## BMAL1 chromatin pull-down from mouse lung at ZT1 compared with control IgG

Lungs from adult C57BL/6N mice were harvested one hour after lights on (ZT1) and crosslinked with formaldehyde. Proteins associated with the clock transcription factor BMAL1 were immunoprecipitated from sheared nuclear chromatin and compared with a non-specific IgG control.

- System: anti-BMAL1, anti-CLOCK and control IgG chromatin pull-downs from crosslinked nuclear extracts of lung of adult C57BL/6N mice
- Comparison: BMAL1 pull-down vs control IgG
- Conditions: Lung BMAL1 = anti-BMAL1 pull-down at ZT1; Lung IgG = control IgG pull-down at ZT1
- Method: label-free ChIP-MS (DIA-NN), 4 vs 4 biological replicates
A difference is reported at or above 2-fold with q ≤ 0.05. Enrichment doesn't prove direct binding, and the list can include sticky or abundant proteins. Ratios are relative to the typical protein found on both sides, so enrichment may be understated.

Of 1170 proteins compared, 40 were enriched.

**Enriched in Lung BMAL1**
gene	accession	factor	consistent_replicates	q
Phldb2	Q8K1N2	12x	4/4	8e-06
Pabpn1	Q8CCS6	6.1x	4/4	0.004
Sumo2	P61957	3.4x	4/4	0.004
Nfic	P70255	2.8x	4/4	0.004
Cdh5	P55284	2.7x	4/4	0.007
Smc3	Q9CW03	2.5x	4/4	0.004
Pals1	Q9JLB2	2.4x	4/4	0.007
Hdac1	O09106	2.4x	4/4	0.04
Trim28	Q62318	2.3x	4/4	0.007
Mta2	Q9R190	2.3x	4/4	0.03
Ctbp1	O88712	2.2x	4/4	0.05
Ruvbl2	Q9WTM5	2.2x	4/4	0.007
Ltbp1	Q8CG19	2.2x	4/4	0.01

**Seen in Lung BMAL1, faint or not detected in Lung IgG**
gene	accession	replicates_detected
Bmal1	Q9WTL8	4/4
Clock	O08785	4/4
Npas2	P97460	4/4
Erc1	V9GXP8	4/4
Cry1	P97784	4/4
Per1	O35973	4/4
Cry2	Q9R194	4/4
Amotl1	Q9D4H4	4/4
Rbm27	Q5SFM8	4/4
Per2	A0A0R4J0U3	4/4
Itgb5	O70309	4/4
Itgav	P43406	4/4
Cad	B2RQC6	4/4
Nf2	P46662	4/4
Atic	Q9CWJ9	4/4
Ppfia1	B2RXQ2	4/4
Xdh	Q00519	4/4
Ppfibp2	O35711	4/4
Per3	O70361	4/4
Erc2	Q6PH08	4/4
Gm20390	E9PZF0	4/4
Pkp2	Q9CQ73	4/4
Pcca	Q91ZA3	4/4
Dld	O08749	4/4
Wdr75	Q3U821	4/4
Uchl1	Q9R0P9	4/4
Eppk1	Q8R0W0	4/4

The clock proteins BMAL1, CLOCK, NPAS2, CRY1, CRY2, PER1 and PER2 were detected only in the BMAL1 pull-down. Several transcriptional corepressors and chromatin regulators are also enriched, including HDAC1, MTA2, TRIM28 and CTBP1. Endothelial cadherin-5 and integrins reflect the vascular richness of lung tissue and may be background.